Cer 18:1;O2/24:2

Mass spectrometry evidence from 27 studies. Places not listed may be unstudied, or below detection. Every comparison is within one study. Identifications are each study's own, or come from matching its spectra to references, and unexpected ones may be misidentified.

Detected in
* liver (Mus musculus) [6 studies]
* brain (Mus musculus) [2 studies]
* blood serum (Mus musculus) [2 studies]
* blood plasma (Rattus norvegicus) [2 studies]
* skeletal muscle (Danio rerio) [1 study]
* blood plasma (Homo sapiens) [1 study]
* cerebrospinal fluid (Homo sapiens) [1 study]
* esophagus (Homo sapiens) [1 study]
* bone (Homo sapiens) [1 study]
* U2OS cells (Homo sapiens) [1 study]
* MIA PaCa-2 cells (Homo sapiens) [1 study]
* PANC-1 cells (Homo sapiens) [1 study]
* dorsolateral prefrontal cortex (Homo sapiens) [1 study]
* brain (Mesocricetus auratus) [1 study]
* brown adipose tissue (Mus musculus) [1 study]
* feces (Mus musculus) [1 study]
* testis (Mus musculus) [1 study]
* cecum (Mus musculus) [1 study]
* cecum (Mus musculus with Bacteroides thetaiotaomicron) [1 study]
* ear skin (Mus musculus) [1 study]
* blood plasma (Mus musculus) [1 study]
* cerebral cortex (Mus musculus) [1 study]
* CD4+ T cells (Mus musculus) [1 study]
* bone marrow-derived macrophages (Mus musculus) [1 study]

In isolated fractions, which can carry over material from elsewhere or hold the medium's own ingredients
* heart, mitochondria (Mus musculus) [1 study]

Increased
* serum of adult male C57BL/6 mice | deoxycholic acid in drinking water vs plain water, both on chow diet | 2.4x (n=11)
* ear skin of mice at 10 weeks of age | Spade vs wild type at 10 weeks | 4.4x (n=3)
* liver of TgL and TgLC transgenic mice injected with tamoxifen | TgLC (tamoxifen-induced LIF) vs TgL control, both fed | 1.6x (n=8)
* testis of 8-10 week old male C57BL/6J mice | Fads2 knockout vs wild type | 2.6x (n=3)

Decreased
* blood plasma of adult humans | ME/CFS vs healthy controls | 1.6x (n=39)
* blood plasma of adult men | chronic fatigue syndrome vs healthy control | 1.8x (n=18)
* blood plasma of rats fed a high-fat diet vs blood plasma of rats fed a low-fat control diet | high-fat diet vs low-fat control diet, before meal | 1.8x (n=10)
* blood plasma of rats fed a high-fat diet vs blood plasma of rats fed a low-fat control diet | high-fat diet vs low-fat control diet, after meal | 1.6x (n=10)
* bone marrow-derived macrophages from mice | LPS plus IFNγ vs untreated | 1.7x (n=4)